== fabH Beta-ketoacyl-[acyl-carrier-protein] synthase III in Akkermansia muciniphila ==

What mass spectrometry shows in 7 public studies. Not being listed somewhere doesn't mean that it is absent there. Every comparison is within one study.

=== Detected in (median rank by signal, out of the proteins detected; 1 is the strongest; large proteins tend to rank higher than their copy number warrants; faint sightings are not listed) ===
  cultured cells [no. 100 of 1300 (5 studies, 77 to 190)]
  feces (Mus musculus with Bacteroides caecimuris with Akkermansia muciniphila) [no. 1200 of 3900 (1 study)]

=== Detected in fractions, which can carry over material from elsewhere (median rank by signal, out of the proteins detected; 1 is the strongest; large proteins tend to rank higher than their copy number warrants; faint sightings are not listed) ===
  cultured cells, extracellular vesicles [no. 42 of 1200 (1 study)]
  cultured cells, EV-free supernatant [no. 100 of 1000 (1 study)]

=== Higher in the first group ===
  added Akkermansia muciniphila vs Bacteroides caecimuris alone, in control mice — feces of gnotobiotic mice colonized with Bacteroides caecimuris — quantified only in wild type, +Akkermansia (n=6)